## Rattus norvegicus Regulator of chromosome condensation 1 (Rcc1) [B1H227]

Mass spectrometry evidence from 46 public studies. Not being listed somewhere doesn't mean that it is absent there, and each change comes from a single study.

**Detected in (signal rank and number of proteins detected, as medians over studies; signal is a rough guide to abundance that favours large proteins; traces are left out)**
- thymus	no. 430 of 3800 (1 study)
- heart primordium	no. 640 of 7200 (1 study)
- R28 cells	no. 670 of 4200 (1 study)
- INS-1 cells	no. 790 of 5000 (1 study)
- primitive heart tube	no. 1100 of 7100 (1 study)
- INS-1E cells	no. 1300 of 10000 (1 study)
- NR8383 cells	no. 1000 of 6000 (1 study)
- astrocytes	no. 800 of 3700 (1 study)
- atrial cardiomyocytes	no. 880 of 4400 (1 study)
- ovary	no. 660 of 2400 (1 study)
- cerebellum molecular layer	no. 990 of 5100 (1 study)
- cerebellar white matter	no. 1100 of 4900 (1 study)
- bone marrow mesenchymal stromal cells	no. 1500 of 7300 (1 study)
- prostate	no. 1100 of 3900 (1 study)
- kidney	no. 1500 of 6200 (4 studies, 1300 to 2100)
- ependymal cells	no. 640 of 1100 (1 study)
- lung	no. 1700 of 7600 (2 studies, 1200 to 2200)
- oligodendrocyte precursor cells	no. 1200 of 3400 (1 study)
- skeletal muscle	no. 1200 of 3400 (1 study)
- kidney tubules	no. 1600 of 5900 (1 study)
- testis	no. 1400 of 4400 (2 studies, 1300 to 1600)
- glomerulus	no. 1800 of 6200 (1 study)
- liver	no. 1500 of 4100 (3 studies, 1500 to 1800)
- RCS cells	no. 1500 of 3400 (1 study)
- brain	no. 2100 of 6100 (2 studies, 2000 to 2200)
- colon	no. 1200 of 1800 (1 study)
- cardiomyocyte-neuron co-culture	no. 1500 of 2500 (1 study)
- cochlea	no. 1300 of 2000 (1 study)
- submandibular gland	no. 2100 of 4700 (1 study)
- heart	no. 2600 of 6400 (3 studies, 2500 to 3300)
- trigeminal ganglion	no. 2400 of 4800 (1 study)
- hippocampus	no. 2900 of 6200 (4 studies, 2500 to 3900)
- cardiomyocytes	no. 2600 of 4700 (2 studies, 2500 to 2700)
- cortical neurons	no. 2600 of 4700 (1 study)
- Sertoli cells	no. 2700 of 4400 (1 study)
- heart left ventricle	no. 2600 of 3900 (1 study)
- left atrium	no. 3200 of 5600 (1 study)
- spinal cord	no. 3600 of 6700 (2 studies, 3200 to 3900)
- right atrium	no. 3500 of 5700 (1 study)
- right ventricle	no. 3400 of 5300 (1 study)
- neurointermediate lobe of pituitary	no. 4100 of 7400 (2 studies, 3700 to 4500)
- frontal cortex	no. 4200 of 6700 (1 study)
- left ventricle	no. 3800 of 5400 (1 study)

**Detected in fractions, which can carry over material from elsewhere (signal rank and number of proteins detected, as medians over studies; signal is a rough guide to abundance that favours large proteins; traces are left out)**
- INS-1E cells, nucleus	no. 380 of 9300 (1 study)
- INS-1E cells, membranes	no. 680 of 9300 (1 study)

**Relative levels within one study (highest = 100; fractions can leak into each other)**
- fractions of INS-1E cells: nucleus 100, membranes 31, whole 16, cytoplasm 5

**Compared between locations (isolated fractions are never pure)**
- Rattus norvegicus INS-1E cells; cytoplasm vs total lysate: 4.6-fold lower (n=3)
- Rattus norvegicus INS-1E cells; membrane fraction vs total lysate: 1.7-fold higher (n=3)
- Rattus norvegicus INS-1E cells; nucleus vs total lysate: 6.1-fold higher (n=3)
- heart tissue of rats; left atrium vs left ventricle: 1.8-fold higher (n=3)